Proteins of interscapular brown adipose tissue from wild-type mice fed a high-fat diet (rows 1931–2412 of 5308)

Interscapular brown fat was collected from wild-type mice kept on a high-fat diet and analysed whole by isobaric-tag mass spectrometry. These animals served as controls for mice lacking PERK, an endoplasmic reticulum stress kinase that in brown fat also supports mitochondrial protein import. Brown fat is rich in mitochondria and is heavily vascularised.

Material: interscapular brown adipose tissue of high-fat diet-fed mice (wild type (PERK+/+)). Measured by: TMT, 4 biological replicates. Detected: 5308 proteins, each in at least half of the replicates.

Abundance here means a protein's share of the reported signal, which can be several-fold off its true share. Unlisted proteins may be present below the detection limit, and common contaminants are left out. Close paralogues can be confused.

gene,share (%)
Tax1bp1,0.018
Bzw2,0.018
Mre11,0.018
Bcs1l,0.018
Rabep1,0.018
Mt-Cyb,0.018
Palld,0.018
Gga2,0.018
Cars2,0.018
Sorbs2,0.018
Trarg1,0.018
Pepd,0.018
Map2k6,0.018
Stau1,0.018
Ogfr,0.018
Hars2,0.018
Bpnt1,0.018
Gpt,0.018
Mrpl27,0.018
Pdpr,0.018
Glo1,0.018
Ctif,0.018
Tecr,0.018
Apex1,0.018
Micos13,0.018
Mpi,0.018
Smap1,0.018
Rabggtb,0.018
Elob,0.018
Osbpl8,0.018
Ppic,0.018
Gda,0.018
Lpgat1,0.018
Tbc1d15,0.018
Sbf1,0.018
Atg16l1,0.018
Hnrnpab,0.018
Stoml2,0.018
Acox3,0.018
Plaa,0.018
Gmppa,0.018
Rpl8,0.018
Hspb1,0.017
Ralgapa2,0.017
Gnpda1,0.017
Rbmxl1,0.017
Galk2,0.017
Taok3,0.017
Tap2,0.017
Mcu,0.017
Ubxn6,0.017
Sbf2,0.017
Cast,0.017
Mtfr1l,0.017
Aga,0.017
Crk,0.017
Tmem65,0.017
Camk2d,0.017
Pgls,0.017
Pals2,0.017
Tuba8,0.017
Mesd,0.017
Gstp1,0.017
Cops5,0.017
Naga,0.017
Gramd4,0.017
Ak1,0.017
Gadd45gip1,0.017
Dhx29,0.017
Col5a2,0.017
Commd9,0.017
Psmb7,0.017
Ptpn12,0.017
Col4a1,0.017
Arid1a,0.017
Pcm1,0.017
Lgals12,0.017
Smpd2,0.017
Impdh2,0.017
Mrpl41,0.017
Chkb,0.017
Pck2,0.017
Mrps35,0.017
Ifi47,0.017
Ece1,0.017
H2-K1,0.017
Nceh1,0.017
Slc25a10,0.017
Aspn,0.017
Sntb2,0.017
Tstd3,0.017
Eefsec,0.017
Ampd3,0.017
Hgs,0.017
Rap1b,0.017
Slc25a35,0.017
Sfpq,0.017
Mark3,0.017
Reep5,0.017
Inpp5a,0.017
Mtx3,0.017
Pafah2,0.017
Npc1,0.017
Chmp4b,0.017
Arl6ip5,0.017
Dhx32,0.017
Carhsp1,0.017
Faf2,0.017
Cnot3,0.017
Rflnb,0.017
Tmem11,0.017
Hectd1,0.017
Sh3bgrl,0.017
Rars2,0.017
Tkfc,0.017
Tubgcp2,0.017
Nup107,0.017
Tars3,0.017
Eif4ebp1,0.017
Dab2ip,0.017
Phyh,0.017
Ruvbl2,0.017
App,0.017
Ethe1,0.017
Gpx3,0.017
Ranbp3,0.017
Lmo7,0.017
Mmab,0.017
Them4,0.017
Nit2,0.017
Dis3,0.017
Mrtfb,0.017
Arrb1,0.017
Mrpl57,0.017
Unc45a,0.017
Acp1,0.017
Thumpd3,0.017
F9,0.017
Pbxip1,0.017
Gys2,0.017
Ppp1r21,0.017
Rbm28,0.016
Psmb4,0.016
Eif3d,0.016
Snx27,0.016
Pisd,0.016
Rasa1,0.016
Abhd12,0.016
Hebp1,0.016
Lnpep,0.016
Mogs,0.016
Cd55,0.016
Exosc10,0.016
Pfdn5,0.016
Xxylt1,0.016
Cd200,0.016
Fer,0.016
Gtpbp6,0.016
Bag5,0.016
Osbpl11,0.016
Nup153,0.016
Arfip1,0.016
Aldh16a1,0.016
Smarca2,0.016
Ppox,0.016
Psmb2,0.016
Wdr37,0.016
Pgrmc1,0.016
Svil,0.016
Celf2,0.016
Manf,0.016
Slc38a10,0.016
Ykt6,0.016
Mcf2l,0.016
Zer1,0.016
Septin6,0.016
Ambp,0.016
Cfi,0.016
Hsd11b1,0.016
Vps11,0.016
Fkbp9,0.016
Larp4b,0.016
Fryl,0.016
Uap1,0.016
S100a11,0.016
Arhgap17,0.016
Nck2,0.016
Prpf4,0.016
Cdk14,0.016
Endog,0.016
Slc25a44,0.016
Eef1d,0.016
Cab39,0.016
Plcd3,0.016
Dhx30,0.016
Tiprl,0.016
Abcb10,0.016
Cdc23,0.016
Pik3c2a,0.016
Cpne1,0.016
Mdp1,0.016
Inmt,0.016
Pycr3,0.016
Ucp3,0.016
Bclaf1,0.016
Mfn2,0.016
Smpd4,0.016
As3mt,0.016
Lcmt1,0.016
Psmb1,0.016
Clu,0.016
Rdh14,0.016
Tpm1,0.016
Ube2h,0.016
Cavin3,0.016
Fn3krp,0.016
Creld1,0.016
Fam98a,0.016
Armc10,0.016
Rab2a,0.016
Dnajc7,0.016
Ttll12,0.016
Eif4a3,0.016
Commd4,0.016
Kif3b,0.016
Lamtor1,0.016
Luc7l3,0.016
Slc12a7,0.016
Cd81,0.016
Tbc1d5,0.016
Ddost,0.016
Spcs3,0.016
Atp1b3,0.016
Smarcc2,0.016
Cuta,0.016
Rpl37a,0.016
Msra,0.016
Mul1,0.016
Plcd1,0.016
Eif3h,0.016
Mpst,0.016
Mrrf,0.016
Entpd1,0.016
Actl6b,0.016
Ptpn6,0.016
Prmt5,0.016
Rab1b,0.016
Lypla2,0.016
Tmem205,0.016
Sugct,0.016
Ak4,0.015
Cpped1,0.015
Zfr,0.015
P33monox,0.015
Ankrd13a,0.015
Plbd1,0.015
Lin7c,0.015
Smap2,0.015
Ablim3,0.015
Plvap,0.015
Zpr1,0.015
Grsf1,0.015
Rufy3,0.015
Akr1b8,0.015
Pik3c3,0.015
Lamtor3,0.015
Fam177a1,0.015
Exoc1,0.015
Tpsb2,0.015
Cpt1a,0.015
Ptpmt1,0.015
Homer3,0.015
Ltn1,0.015
Zc3h7b,0.015
Hacd3,0.015
Tsg101,0.015
Xpnpep3,0.015
Npl,0.015
Mrto4,0.015
Gbp5,0.015
Uvrag,0.015
Ehbp1l1,0.015
Mpdu1,0.015
Slc25a24,0.015
Ctsa,0.015
Mtpap,0.015
Ighg2b,0.015
Ccdc25,0.015
Rbms2,0.015
Ddx39b,0.015
Pitpnc1,0.015
Mrps17,0.015
Fkbp8,0.015
Rbm17,0.015
Ube2l3,0.015
Adnp,0.015
Prpf19,0.015
Sparc,0.015
Akap13,0.015
Gimap4,0.015
Gpc1,0.015
Rpa1,0.015
Stk26,0.015
Map7d1,0.015
Arf5,0.015
Srrm2,0.015
Ndufb6,0.015
Serpine2,0.015
Atxn2l,0.015
Cyp4v2,0.015
Uqcr10,0.015
Myh4,0.015
Rpl11,0.015
Tpm4,0.015
Thumpd1,0.015
F13b,0.015
Lxn,0.015
Col18a1,0.015
Fhod1,0.015
Ado,0.015
Mtg1,0.015
Lias,0.015
C7,0.015
Rtn1,0.015
Gclc,0.015
Kank3,0.015
Ndufa5,0.015
Rhot2,0.015
Sec24b,0.015
Eln,0.015
Pex1,0.015
Gcc2,0.015
Nup88,0.015
Nutf2,0.015
Clasp1,0.015
Taok1,0.015
Nans,0.015
Prkd1,0.015
Psmd9,0.015
Purb,0.015
Pdcd5,0.015
Tenm4,0.015
Gsr,0.015
Fscn1,0.015
Srsf3,0.015
Eif4b,0.015
Polr2c,0.015
Pvalb,0.015
Sik2,0.015
Pdap1,0.014
Masp2,0.014
Strip1,0.014
Ctage5,0.014
Vti1b,0.014
Tardbp,0.014
Parp4,0.014
Mapk9,0.014
Cpsf3,0.014
Mtus1,0.014
Serpina6,0.014
Ankrd44,0.014
Cnn2,0.014
Atp6v1e1,0.014
Shmt2,0.014
Uap1l1,0.014
Ghitm,0.014
Ctsz,0.014
Tbc1d4,0.014
Oxsr1,0.014
Fmo2,0.014
Rasal2,0.014
Actn3,0.014
Bola3,0.014
Qki,0.014
Itpkb,0.014
Sgsh,0.014
Nck1,0.014
Nucb2,0.014
Agt,0.014
Adsl,0.014
Elac2,0.014
Uqcc2,0.014
Arpc4,0.014
Fgd5,0.014
Itgav,0.014
Vps35l,0.014
Rida,0.014
Myg1,0.014
Myh2,0.014
Pofut2,0.014
Gnb2,0.014
Acaa1a,0.014
Pla2g15,0.014
Akt2,0.014
Smarca5,0.014
Ahctf1,0.014
Pdpk1,0.014
Ghdc,0.014
Ppp3cb,0.014
Plekho2,0.014
Ergic1,0.014
Septin4,0.014
Atpaf1,0.014
Slc43a2,0.014
Eif1ax,0.014
Luc7l2,0.014
Tap1,0.014
Mtap,0.014
Hmgcs2,0.014
Mfn1,0.014
Sec13,0.014
C6,0.014
Cggbp1,0.014
Mlst8,0.014
Cd109,0.014
Ndufaf1,0.014
Ndrg1,0.014
Hmgcl,0.014
Tmtc3,0.014
Arid1b,0.014
Drg1,0.014
Atp5mg,0.014
Mlkl,0.014
Gas1,0.014
Rps9,0.014
Strn,0.014
Rab24,0.014
Magi1,0.014
Psmd8,0.014
Gmppb,0.014
Parl,0.014
Abi1,0.014
Gbp7,0.014
Nbas,0.014
Pelp1,0.014
Trim56,0.014
Cdc16,0.014
Sephs1,0.014
Rnmt,0.014
Rps5,0.014
Htra2,0.014
Rps27a,0.014
Cpm,0.014
Rexo2,0.014
Kctd12,0.014
Itga5,0.014
Myom2,0.014
Ankrd28,0.014
Sin3a,0.014
Nup37,0.014
Gtpbp8,0.014
Bckdk,0.014
Htatsf1,0.014
Sub1,0.014
Mrpl49,0.014
Znfx1,0.014
Mpdz,0.014
Czib,0.014
Tmem126b,0.014
Pon1,0.014
Wdfy3,0.014
Ganc,0.014
Lzic,0.014
Pdxdc1,0.014
Nr3c1,0.014
Zw10,0.014
Wdr91,0.014
Timm29,0.014
Kpna4,0.014
Klc4,0.014
Pank1,0.014
Slc25a23,0.014
Sgce,0.014
Uqcc3,0.014
Pde4a,0.014
Tbc1d13,0.014
Mrpl24,0.013
Mrps7,0.013
Mtmr6,0.013
Gucy1b1,0.013
Q8VE95,0.013
Pate4,0.013